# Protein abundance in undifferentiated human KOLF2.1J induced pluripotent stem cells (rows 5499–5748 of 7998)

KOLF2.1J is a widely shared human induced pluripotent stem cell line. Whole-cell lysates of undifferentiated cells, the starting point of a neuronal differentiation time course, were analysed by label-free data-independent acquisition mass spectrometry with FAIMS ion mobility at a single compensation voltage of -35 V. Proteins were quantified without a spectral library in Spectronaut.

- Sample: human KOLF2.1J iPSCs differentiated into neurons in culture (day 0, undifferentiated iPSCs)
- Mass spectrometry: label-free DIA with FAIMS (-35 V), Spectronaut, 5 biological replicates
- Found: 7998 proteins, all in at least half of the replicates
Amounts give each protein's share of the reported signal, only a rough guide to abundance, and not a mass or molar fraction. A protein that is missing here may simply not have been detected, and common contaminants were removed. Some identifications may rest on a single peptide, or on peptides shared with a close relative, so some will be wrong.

| gene | accession | protein name | amount (ppm) | detected in |
| --- | --- | --- | --- | --- |
| SECISBP2 | Q96T21 | Selenocysteine insertion sequence-binding protein 2 | 12 | 5/5 |
| ALKBH7 | Q9BT30 | Alpha-ketoglutarate-dependent dioxygenase alkB homolog 7, mitochondrial | 12 | 5/5 |
| CEP57 | Q86XR8 | Centrosomal protein of 57 kDa | 12 | 5/5 |
| RPS6KA3 | P51812 | Ribosomal protein S6 kinase alpha-3 | 12 | 5/5 |
| ATN1 | P54259 | Atrophin-1 | 12 | 5/5 |
| PPM1E | Q8WY54 | Protein phosphatase 1E | 12 | 5/5 |
| ABCC4 | O15439 | ATP-binding cassette sub-family C member 4 | 12 | 5/5 |
| ANO10 | Q9NW15 | Anoctamin-10 | 12 | 5/5 |
| CRYZL1 | O95825 | Quinone oxidoreductase-like protein 1 | 12 | 5/5 |
| ZNF84 | P51523 | Zinc finger protein 84 | 12 | 5/5 |
| B3GNT2 | Q9NY97 | N-acetyllactosaminide beta-1,3-N-acetylglucosaminyltransferase 2 | 12 | 5/5 |
| MADD | Q8WXG6 | MAP kinase-activating death domain protein | 12 | 5/5 |
| EML5 | Q05BV3 | Echinoderm microtubule-associated protein-like 5 | 12 | 3/5 |
| HMBOX1 | Q6NT76 | Homeobox-containing protein 1 | 12 | 5/5 |
| FAAP100 | Q0VG06 | Fanconi anemia core complex-associated protein 100 | 12 | 5/5 |
| ZNF292 | O60281 | Zinc finger protein 292 | 12 | 5/5 |
| NTM | Q9P121 | Neurotrimin | 12 | 4/5 |
| SARM1 | Q6SZW1 | NAD(+) hydrolase SARM1 | 12 | 5/5 |
| NOS1AP | O75052 | Carboxyl-terminal PDZ ligand of neuronal nitric oxide synthase protein | 12 | 5/5 |
| TRIM5 | Q9C035 | Tripartite motif-containing protein 5 | 12 | 5/5 |
| NEDD4 | P46934 | E3 ubiquitin-protein ligase NEDD4 | 12 | 5/5 |
| MRPL33 | O75394 | Large ribosomal subunit protein bL33m | 12 | 5/5 |
| SLMAP | Q14BN4 | Sarcolemmal membrane-associated protein | 12 | 5/5 |
| ARNT | P27540 | Aryl hydrocarbon receptor nuclear translocator | 12 | 5/5 |
| AP4B1 | Q9Y6B7 | AP-4 complex subunit beta-1 | 12 | 5/5 |
| SLC2A6 | Q9UGQ3 | Solute carrier family 2, facilitated glucose transporter member 6 | 12 | 5/5 |
| UFC1 | Q9Y3C8 | Ubiquitin-fold modifier-conjugating enzyme 1 | 12 | 5/5 |
| RRAGA | Q7L523 | Ras-related GTP-binding protein A | 12 | 5/5 |
| SASH1 | O94885 | SAM and SH3 domain-containing protein 1 | 12 | 5/5 |
| GPS2 | Q13227 | G protein pathway suppressor 2 | 12 | 3/5 |
| DPH6 | Q7L8W6 | Diphthine--ammonia ligase | 12 | 5/5 |
| RLF | Q13129 | Zinc finger protein Rlf | 12 | 5/5 |
| ZNF507 | Q8TCN5 | Zinc finger protein 507 | 12 | 5/5 |
| ZFP82 | Q8N141 | Zinc finger protein 82 homolog | 12 | 5/5 |
| AMDHD2 | Q9Y303 | N-acetylglucosamine-6-phosphate deacetylase | 12 | 5/5 |
| ZFYVE19 | Q96K21 | Abscission/NoCut checkpoint regulator | 12 | 5/5 |
| KATNAL1 | Q9BW62 | Katanin p60 ATPase-containing subunit A-like 1 | 11 | 5/5 |
| PHF21A | Q96BD5 | PHD finger protein 21A | 11 | 5/5 |
| LIN7A | O14910 | Protein lin-7 homolog A | 11 | 5/5 |
| FBXO38 | Q6PIJ6 | F-box only protein 38 | 11 | 5/5 |
| OGDHL | Q9ULD0 | 2-oxoglutarate dehydrogenase-like, mitochondrial | 11 | 5/5 |
| JAKMIP2 | Q96AA8 | Janus kinase and microtubule-interacting protein 2 | 11 | 5/5 |
| SLIT2 | O94813 | Slit homolog 2 protein | 11 | 5/5 |
| CAP2 | P40123 | Adenylyl cyclase-associated protein 2 | 11 | 5/5 |
| CHRAC1 | Q9NRG0 | Chromatin accessibility complex protein 1 | 11 | 5/5 |
| ZNF589 | Q86UQ0 | Zinc finger protein 589 | 11 | 5/5 |
| GNAL | P38405 | Guanine nucleotide-binding protein G(olf) subunit alpha | 11 | 5/5 |
| TMEM135 | Q86UB9 | Transmembrane protein 135 | 11 | 5/5 |
| WAC | Q9BTA9 | WW domain-containing adapter protein with coiled-coil | 11 | 5/5 |
| ERVH48-1 | M5A8F1 | Suppressyn | 11 | 5/5 |
| CCS | O14618 | Copper chaperone for superoxide dismutase | 11 | 5/5 |
| WDR83 | Q9BRX9 | WD repeat domain-containing protein 83 | 11 | 5/5 |
| MCC | P23508 | Colorectal mutant cancer protein | 11 | 5/5 |
| TSPAN3 | O60637 | Tetraspanin-3 | 11 | 5/5 |
| RRAGC/RRAGD | Q9HB90 | Ras-related GTP-binding protein C | 11 | 5/5 |
| AKAP10 | O43572 | A-kinase anchor protein 10, mitochondrial | 11 | 5/5 |
| IGF1R | P08069 | Insulin-like growth factor 1 receptor | 11 | 5/5 |
| INO80D | Q53TQ3 | INO80 complex subunit D | 11 | 5/5 |
| LDLRAP1 | Q5SW96 | Low density lipoprotein receptor adapter protein 1 | 11 | 5/5 |
| RAB5B | P61020 | Ras-related protein Rab-5B | 11 | 5/5 |
| TRIML2 | Q8N7C3 | Probable E3 ubiquitin-protein ligase TRIML2 | 11 | 5/5 |
| ZC2HC1A | Q96GY0 | Zinc finger C2HC domain-containing protein 1A | 11 | 5/5 |
| MRTFA | A0A494BZX7 | Myocardin related transcription factor A | 11 | 5/5 |
| CAMSAP2 | Q08AD1 | Calmodulin-regulated spectrin-associated protein 2 | 11 | 5/5 |
| PJA1 | Q8NG27 | E3 ubiquitin-protein ligase Praja-1 | 11 | 5/5 |
| TRIM37 | O94972 | E3 ubiquitin-protein ligase TRIM37 | 11 | 5/5 |
| ATG4C | Q96DT6 | Cysteine protease ATG4C | 11 | 5/5 |
| MAFG | O15525 | Transcription factor MafG | 11 | 4/5 |
| EFR3B | Q9Y2G0 | Protein EFR3 homolog B | 11 | 5/5 |
| CHML | P26374 | Rab proteins geranylgeranyltransferase component A 2 | 11 | 5/5 |
| KHNYN | O15037 | Protein KHNYN | 11 | 5/5 |
| NAXD | Q8IW45 | ATP-dependent (S)-NAD(P)H-hydrate dehydratase | 11 | 5/5 |
| PHAX | Q9H814 | Phosphorylated adapter RNA export protein | 11 | 5/5 |
| GNG2 | P59768 | Guanine nucleotide-binding protein G(I)/G(S)/G(O) subunit gamma-2 | 11 | 5/5 |
| SFT2D3 | Q587I9 | Vesicle transport protein SFT2C | 11 | 5/5 |
| DSC2 | Q02487 | Desmocollin-2 | 11 | 5/5 |
| TMEM126A | Q9H061 | Transmembrane protein 126A | 11 | 5/5 |
| FOXO4 | P98177 | Forkhead box protein O4 | 11 | 5/5 |
| TTC21B | Q7Z4L5 | Tetratricopeptide repeat protein 21B | 11 | 5/5 |
| STON1 | Q9Y6Q2 | Stonin-1 | 11 | 5/5 |
| KBTBD7 | Q8WVZ9 | Kelch repeat and BTB domain-containing protein 7 | 11 | 5/5 |
| ARMCX5 | Q6P1M9 | Armadillo repeat-containing X-linked protein 5 | 11 | 5/5 |
| NOTCH2 | Q04721 | Neurogenic locus notch homolog protein 2 | 11 | 5/5 |
| CERS1 | P27544 | Ceramide synthase 1 | 11 | 5/5 |
| JUND | P17535 | Transcription factor JunD | 11 | 5/5 |
| IRS2 | Q9Y4H2 | Insulin receptor substrate 2 | 11 | 5/5 |
| UBASH3B | Q8TF42 | Ubiquitin-associated and SH3 domain-containing protein B | 11 | 5/5 |
| DNAAF2 | Q9NVR5 | Protein kintoun | 11 | 5/5 |
| PDE4DIP | Q5VU43 | Myomegalin | 11 | 5/5 |
| ERCC6 | Q03468 | DNA excision repair protein ERCC-6 | 11 | 5/5 |
| MVK | Q03426 | Mevalonate kinase | 11 | 5/5 |
| MTO1 | Q9Y2Z2 | 5-taurinomethyluridine-[tRNA] synthase subunit MTO1, mitochondrial | 11 | 5/5 |
| GRHL2 | Q6ISB3 | Grainyhead-like protein 2 homolog | 11 | 5/5 |
| MFSD8 | A0A286YER2 | Major facilitator superfamily domain containing 8 | 11 | 5/5 |
| NFX1 | Q12986 | Transcriptional repressor NF-X1 | 11 | 5/5 |
| TAF6L | Q9Y6J9 | TAF6-like RNA polymerase II p300/CBP-associated factor-associated factor 65 kDa subunit 6L | 11 | 5/5 |
| SERINC3 | Q13530 | Serine incorporator 3 | 11 | 5/5 |
| NLGN3 | Q9NZ94 | Neuroligin-3 | 11 | 5/5 |
| TNRC6B | Q9UPQ9 | Trinucleotide repeat-containing gene 6B protein | 11 | 5/5 |
| DOCK4 | Q8N1I0 | Dedicator of cytokinesis protein 4 | 11 | 5/5 |
| BCL9L | Q86UU0 | B-cell CLL/lymphoma 9-like protein | 11 | 5/5 |
| GPBP1 | Q86WP2 | Vasculin | 11 | 5/5 |
| SMYD3 | Q9H7B4 | Histone-lysine N-methyltransferase SMYD3 | 11 | 5/5 |
| CDC26 | Q8NHZ8 | Anaphase-promoting complex subunit CDC26 | 11 | 5/5 |
| STK11 | Q15831 | Serine/threonine-protein kinase STK11 | 11 | 5/5 |
| BCAS3 | Q9H6U6 | BCAS3 microtubule associated cell migration factor | 11 | 5/5 |
| TINAGL1 | Q9GZM7 | Tubulointerstitial nephritis antigen-like | 11 | 5/5 |
| PRSS8 | Q16651 | Prostasin | 11 | 5/5 |
| ARHGAP28 | Q9P2N2 | Rho GTPase-activating protein 28 | 11 | 5/5 |
| AKAP17A | Q02040 | A-kinase anchor protein 17A | 11 | 5/5 |
| TEFM | Q96QE5 | Transcription elongation factor, mitochondrial | 11 | 5/5 |
| TBC1D2B | Q9UPU7 | TBC1 domain family member 2B | 11 | 5/5 |
| LIMD2 | Q9BT23 | LIM domain-containing protein 2 | 11 | 5/5 |
| ITPRIP | Q8IWB1 | Inositol 1,4,5-trisphosphate receptor-interacting protein | 11 | 5/5 |
| SPR | P35270 | Sepiapterin reductase | 11 | 5/5 |
| RHBDD3 | Q9Y3P4 | Rhomboid domain-containing protein 3 | 11 | 5/5 |
| DLG4 | P78352 | Disks large homolog 4 | 11 | 4/5 |
| TTC7B | Q86TV6 | Tetratricopeptide repeat protein 7B | 11 | 5/5 |
| RWDD1 | Q9H446 | RWD domain-containing protein 1 | 11 | 5/5 |
| PPM1D | O15297 | Protein phosphatase 1D | 11 | 5/5 |
| ESCO2 | Q56NI9 | N-acetyltransferase ESCO2 | 11 | 5/5 |
| ITFG2 | Q969R8 | KICSTOR complex protein ITFG2 | 11 | 5/5 |
| DLG5 | Q8TDM6 | Disks large homolog 5 | 11 | 5/5 |
| TP53 | P04637 | Cellular tumor antigen p53 | 11 | 5/5 |
| TYW5 | A2RUC4 | tRNA wybutosine-synthesizing protein 5 | 11 | 5/5 |
| NCOA4 | Q13772 | Nuclear receptor coactivator 4 | 11 | 5/5 |
| FAM114A2 | Q9NRY5 | Protein FAM114A2 | 11 | 5/5 |
| RAB38 | P57729 | Ras-related protein Rab-38 | 11 | 5/5 |
| RCOR3 | Q9P2K3 | REST corepressor 3 | 11 | 5/5 |
| RNF130 | Q86XS8 | E3 ubiquitin-protein ligase RNF130 | 11 | 5/5 |
| TTC14 | Q96N46 | Tetratricopeptide repeat protein 14 | 11 | 5/5 |
| PODXL2 | Q9NZ53 | Podocalyxin-like protein 2 | 11 | 5/5 |
| NR2C2AP | Q86WQ0 | Nuclear receptor 2C2-associated protein | 11 | 5/5 |
| ZFP64 | Q9NTW7 | Zinc finger protein 64 | 11 | 5/5 |
| OSBPL3 | Q9H4L5 | Oxysterol-binding protein-related protein 3 | 11 | 5/5 |
| TPCN1 | Q9ULQ1 | Two pore channel protein 1 | 11 | 5/5 |
| PLCB1 | Q9NQ66 | 1-phosphatidylinositol 4,5-bisphosphate phosphodiesterase beta-1 | 11 | 5/5 |
| DAB1 | O75553 | Disabled homolog 1 | 11 | 5/5 |
| GALC | P54803 | Galactocerebrosidase | 11 | 5/5 |
| PKNOX1 | P55347 | Homeobox protein PKNOX1 | 11 | 5/5 |
| LZTS1 | Q9Y250 | Leucine zipper putative tumor suppressor 1 | 11 | 5/5 |
| MTG1 | Q9BT17 | Mitochondrial ribosome-associated GTPase 1 | 11 | 5/5 |
| MYOT | Q9UBF9 | Myotilin | 11 | 3/5 |
| MKNK1 | Q9BUB5 | MAP kinase-interacting serine/threonine-protein kinase 1 | 11 | 5/5 |
| LCLAT1 | Q6UWP7 | Lysocardiolipin acyltransferase 1 | 11 | 5/5 |
| PEX7 | O00628 | Peroxisomal targeting signal 2 receptor | 11 | 5/5 |
| ZNF625 | Q96I27 | Zinc finger protein 625 | 11 | 5/5 |
| GTPBP8 | Q8N3Z3 | GTP-binding protein 8 | 11 | 5/5 |
| CHURC1-FNTB | B4DL54 | Protein farnesyltransferase subunit beta | 11 | 5/5 |
| DAGLB | Q8NCG7 | Diacylglycerol lipase-beta | 11 | 5/5 |
| SMYD4 | Q8IYR2 | Protein-lysine N-methyltransferase SMYD4 | 11 | 5/5 |
| SERGEF | Q9UGK8 | Secretion-regulating guanine nucleotide exchange factor | 11 | 5/5 |
| PCIF1 | Q9H4Z3 | mRNA (2'-O-methyladenosine-N(6)-)-methyltransferase | 11 | 5/5 |
| SUPT20H | Q8NEM7 | Transcription factor SPT20 homolog | 11 | 5/5 |
| HDAC6 | Q9UBN7 | Protein deacetylase HDAC6 | 11 | 5/5 |
| SEMA3F | Q13275 | Semaphorin-3F | 11 | 4/5 |
| EHD3 | Q9NZN3 | EH domain-containing protein 3 | 11 | 5/5 |
| ELL | P55199 | RNA polymerase II elongation factor ELL | 11 | 5/5 |
| NUBPL | Q8TB37 | Iron-sulfur cluster transfer protein NUBPL | 11 | 5/5 |
| FKBP9 | O95302 | Peptidyl-prolyl cis-trans isomerase FKBP9 | 11 | 4/5 |
| SLC30A6 | Q6NXT4 | Zinc transporter 6 | 11 | 5/5 |
| KNL1 | Q8NG31 | Outer kinetochore KNL1 complex subunit KNL1 | 11 | 5/5 |
| RAB3A | P20336 | Ras-related protein Rab-3A | 11 | 5/5 |
| B4GALT3 | O60512 | Beta-1,4-galactosyltransferase 3 | 11 | 5/5 |
| CPXM2 | Q8N436 | Inactive carboxypeptidase-like protein X2 | 11 | 5/5 |
| FAM76A | Q8TAV0 | Protein FAM76A | 11 | 5/5 |
| UBXN2B | Q14CS0 | UBX domain-containing protein 2B | 11 | 5/5 |
| LGALS8 | O00214 | Galectin-8 | 11 | 5/5 |
| DECR2 | Q9NUI1 | Peroxisomal 2,4-dienoyl-CoA reductase [(3E)-enoyl-CoA-producing] | 11 | 5/5 |
| AGO3 | Q9H9G7 | Protein argonaute-3 | 11 | 5/5 |
| EML1 | O00423 | Echinoderm microtubule-associated protein-like 1 | 11 | 5/5 |
| MAP4K2 | Q12851 | Mitogen-activated protein kinase kinase kinase kinase 2 | 11 | 5/5 |
| NBEAL2 | Q6ZNJ1 | Neurobeachin-like protein 2 | 11 | 5/5 |
| EZH2 | Q15910 | Histone-lysine N-methyltransferase EZH2 | 11 | 5/5 |
| NSMCE2 | Q96MF7 | E3 SUMO-protein ligase NSE2 | 11 | 5/5 |
| TRIM13 | O60858 | E3 ubiquitin-protein ligase TRIM13 | 11 | 5/5 |
| SNX15 | Q9NRS6 | Sorting nexin-15 | 11 | 5/5 |
| NLRX1 | Q86UT6 | NLR family member X1 | 11 | 5/5 |
| ZFYVE21 | Q9BQ24 | Zinc finger FYVE domain-containing protein 21 | 11 | 5/5 |
| PDRG1 | Q9NUG6 | p53 and DNA damage-regulated protein 1 | 11 | 5/5 |
| ST3GAL2 | Q16842 | CMP-N-acetylneuraminate-beta-galactosamide-alpha-2,3-sialyltransferase 2 | 11 | 5/5 |
| STAMBPL1 | Q96FJ0 | AMSH-like protease | 11 | 5/5 |
| FAM117A | Q9C073 | Protein FAM117A | 11 | 5/5 |
| ETV4 | P43268 | ETS translocation variant 4 | 11 | 5/5 |
| MDM4 | O15151 | Protein Mdm4 | 11 | 5/5 |
| CHST7 | Q9NS84 | Carbohydrate sulfotransferase 7 | 11 | 5/5 |
| SIK3 | Q9Y2K2 | Serine/threonine-protein kinase SIK3 | 11 | 5/5 |
| RHBDD2 | Q6NTF9 | Rhomboid domain-containing protein 2 | 11 | 5/5 |
| WDSUB1 | Q8N9V3 | WD repeat, SAM and U-box domain-containing protein 1 | 11 | 5/5 |
| WDFY2 | Q96P53 | WD repeat and FYVE domain-containing protein 2 | 11 | 5/5 |
| MEN1 | A0A5F9ZHS3 | Menin | 11 | 5/5 |
| RFXAP | O00287 | Regulatory factor X-associated protein | 11 | 5/5 |
| PDCD7 | Q8N8D1 | Programmed cell death protein 7 | 11 | 5/5 |
| MLYCD | O95822 | Malonyl-CoA decarboxylase, mitochondrial | 11 | 5/5 |
| TRPC4AP | Q8TEL6 | Short transient receptor potential channel 4-associated protein | 11 | 5/5 |
| SDK1 | Q7Z5N4 | Protein sidekick-1 | 11 | 5/5 |
| WIPI1 | Q5MNZ9 | WD repeat domain phosphoinositide-interacting protein 1 | 11 | 5/5 |
| INPP5B | P32019 | Type II inositol 1,4,5-trisphosphate 5-phosphatase | 11 | 5/5 |
| TSC1 | Q92574 | Hamartin | 11 | 5/5 |
| WDR4 | P57081 | tRNA (guanine-N(7)-)-methyltransferase non-catalytic subunit WDR4 | 11 | 5/5 |
| KIT | P10721 | Mast/stem cell growth factor receptor Kit | 11 | 5/5 |
| ACTN3 | Q08043 | Alpha-actinin-3 | 11 | 5/5 |
| TFDP1 | Q14186 | Transcription factor Dp-1 | 11 | 5/5 |
| CARD11 | Q9BXL7 | Caspase recruitment domain-containing protein 11 | 11 | 5/5 |
| GBA2 | Q9HCG7 | Non-lysosomal glucosylceramidase | 11 | 5/5 |
| ANXA1 | P04083 | Annexin A1 | 11 | 5/5 |
| ATP13A2 | Q9NQ11 | Polyamine-transporting ATPase 13A2 | 11 | 5/5 |
| KDM4B | A0A0C4DFL8 | Lysine-specific demethylase 4B | 11 | 5/5 |
| PANK3 | Q9H999 | Pantothenate kinase 3 | 11 | 5/5 |
| TMEM51 | Q9NW97 | Transmembrane protein 51 | 10 | 5/5 |
| UBE2C | O00762 | Ubiquitin-conjugating enzyme E2 C | 10 | 5/5 |
| CCDC152 | Q4G0S7 | Coiled-coil domain-containing protein 152 | 10 | 5/5 |
| ZNF90 | Q03938 | Zinc finger protein 90 | 10 | 5/5 |
| STK35 | Q8TDR2 | Serine/threonine-protein kinase 35 | 10 | 5/5 |
| BBS4 | Q96RK4 | BBSome complex member BBS4 | 10 | 5/5 |
| PKP2 | Q99959 | Plakophilin-2 | 10 | 5/5 |
| ZDHHC4 | Q9NPG8 | Palmitoyltransferase ZDHHC4 | 10 | 5/5 |
| RHBDF2 | K7EIY3 | Rhomboid 5 homolog 2 | 10 | 5/5 |
| ZNF420 | Q8TAQ5 | Zinc finger protein 420 | 10 | 5/5 |
| BBX | Q8WY36 | HMG box transcription factor BBX | 10 | 5/5 |
| TLK1 | Q9UKI8 | Serine/threonine-protein kinase tousled-like 1 | 10 | 5/5 |
| GGNBP2 | Q9H3C7 | Gametogenetin-binding protein 2 | 10 | 5/5 |
| HMGXB4 | Q9UGU5 | HMG domain-containing protein 4 | 10 | 5/5 |
| CEP76 | Q8TAP6 | Centrosomal protein of 76 kDa | 10 | 5/5 |
| FRYL | O94915 | Protein furry homolog-like | 10 | 5/5 |
| CERS4 | Q9HA82 | Ceramide synthase 4 | 10 | 5/5 |
| GTPBP2 | Q9BX10 | GTP-binding protein 2 | 10 | 5/5 |
| EOGT | Q5NDL2 | EGF domain-specific O-linked N-acetylglucosamine transferase | 10 | 5/5 |
| RAB3D | O95716 | Ras-related protein Rab-3D | 10 | 5/5 |
| MTM1 | Q13496 | Myotubularin | 10 | 5/5 |
| ZNF146 | Q15072 | Zinc finger protein OZF | 10 | 5/5 |
| POGK | Q9P215 | Pogo transposable element with KRAB domain | 10 | 5/5 |
| CDYL | Q9Y232 | Chromodomain Y-like protein | 10 | 5/5 |
| ADAMTS7 | Q9UKP4 | A disintegrin and metalloproteinase with thrombospondin motifs 7 | 10 | 5/5 |
| RAD51AP1 | Q96B01 | RAD51-associated protein 1 | 10 | 5/5 |
| MTPN | P58546 | Myotrophin | 10 | 5/5 |
| SLC1A1 | P43005 | Excitatory amino acid transporter 3 | 10 | 5/5 |
| KANK1 | Q14678 | KN motif and ankyrin repeat domain-containing protein 1 | 10 | 5/5 |
| RGS10 | O43665 | Regulator of G-protein signaling 10 | 10 | 5/5 |
| ACAP1 | Q15027 | Arf-GAP with coiled-coil, ANK repeat and PH domain-containing protein 1 | 10 | 5/5 |
| PRKX | P51817 | cAMP-dependent protein kinase catalytic subunit PRKX | 10 | 5/5 |
| SHF | H0YLD8 | Src homology 2 domain containing F | 10 | 5/5 |
| EPB41L4B | Q9H329 | Band 4.1-like protein 4B | 10 | 5/5 |
| CRY1 | Q16526 | Cryptochrome-1 | 10 | 5/5 |
| FYN | P06241 | Tyrosine-protein kinase Fyn | 10 | 5/5 |
| TMA16 | Q96EY4 | Translation machinery-associated protein 16 | 10 | 5/5 |
| UBQLN2 | Q9UHD9 | Ubiquilin-2 | 10 | 5/5 |
| DNAJB2 | P25686 | DnaJ homolog subfamily B member 2 | 10 | 5/5 |
| COBL | O75128 | Protein cordon-bleu | 10 | 5/5 |
| ASB6 | Q9NWX5 | Ankyrin repeat and SOCS box protein 6 | 10 | 5/5 |